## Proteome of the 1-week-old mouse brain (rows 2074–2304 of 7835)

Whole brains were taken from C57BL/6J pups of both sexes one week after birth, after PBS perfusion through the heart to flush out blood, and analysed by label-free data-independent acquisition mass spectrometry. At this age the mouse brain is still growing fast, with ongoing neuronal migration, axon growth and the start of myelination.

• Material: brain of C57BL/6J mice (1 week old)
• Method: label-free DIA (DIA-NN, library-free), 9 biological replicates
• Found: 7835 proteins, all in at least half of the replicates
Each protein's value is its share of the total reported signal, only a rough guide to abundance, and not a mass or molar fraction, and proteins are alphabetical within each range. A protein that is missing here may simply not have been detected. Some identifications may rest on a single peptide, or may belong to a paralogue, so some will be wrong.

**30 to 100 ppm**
Abcf2; Acot13; Acrbp; Acsf2; Acyp2; Adgrl1; Adsl; Agap2; Akap5; Akr7a2; Alad; Aldh18a1; Aldh9a1; Amer2; Ampd2; Ampd3; Anxa3; Anxa7; Apoa1; Aqp4.
Araf; Arfgap1; Arhgap35; Arxes1/Arxes2; Atcay; B3gnt6; Bacc1; Bcap31; Bola1; Bpgm; Bpnt2; Cacna2d2; Ccdc124; Ccdc88a; Cept1; Chmp2b; Chmp5; Chtop; Clip1; Clvs1.
Coasy; Comtd1; Copg2; Cpne5; Cpped1; Cpt1a; Cul1; Cul5; Cygb; Cyth1; Czib; Dcps; Dcun1d1; Decr1; Dip2b; Dlg1; Dlg3; Dmxl2; Dnajb1; Dnajc10.
Dnajc11; Dtna; Dut; Dync2i1; Ecpas; Ei24; Eif2a; Eif5b; Eipr1; Elp2; Emc6; Enah; Etfdh; Evi5l; Fam120c; Fam3c; Fermt2; Fhl1; Fnbp1l; Fryl.
Gaa; Galnt2; Gcsh; Get4; Gga1; Gls2; Gm5591; Gmds; Gnb5; Gnl1; Grin1; Gtf3c1; Gtpbp1; Hap1; Hccs; Hdac6; Hepacam; Hopx; Hspbp1; Htatsf1.
Iars2; Inpp4a; Iqsec1; Itpr1; Kctd16; Kdm3b; Kif3a; Krt76; Lbr; Lman2l; Lmtk3; Lnpk; Lsm12; Luc7l3; Lypla1; Mansc4; Map1s; Mark2; Micos10; Mpp2.
Mta2; Mtmr9; Mybbp1a; Nagk; Nck2; Ncoa5; Ncstn; Nedd4l; Nfasc; Nfib; Nmt2; Nolc1; Nptxr; Nudt4; Olfm1; Osbpl1a; Papss1; Pcbd1; Pcnp; Pcyox1l.
Pcyt1a; Pcyt2; Pde12; Pde2a; Pde6d; Pdlim5; Pds5b; Pfdn4; Pfkfb2; Pgm2; Pik3c2g; Pitpnb; Pitpnm1; Plcg1; Plpbp; Pmpcb; Pnn; Pnp; Podxl2; Ppfia3.
Ppih; Ppm1e; Ppm1h; Ppp6c; Prpsap1; Psmg2; Pten; Ptges2; Ptgr3; Ptk2; Ptp4a1; Ptpra; Pum1; Pym1; Rab8b; Rap2a; Rap2b; Raph1; Rbm25; Rbp3.
Rcc1; Rdh11; Rdh14; Reep2; Rgma; Rnf214; Rogdi; Rph3a; Rpl22l1; Rpl39; Rps27l; Scfd1; Sec11a; Shq1; Slc12a1; Slc12a2; Slc25a27; Smap2; Smarce1; Smchd1.
Snrpb2; Snx16; Spag9; Srp72; Srpk1; Srrm1; Ssbp1; Stx6; Sult4a1; Swi5; Tanc2; Them4; Thumpd1; Tmx3; Trmt112; Tsc22d4; Tspan6; Ttbk1; Ube2v1; Ube4b.
Ubtf; Usp10; Usp15; Vmp1; Vps16; Vti1b; Wdr82; Xpo7; Xrn2; Znf512; Zranb2.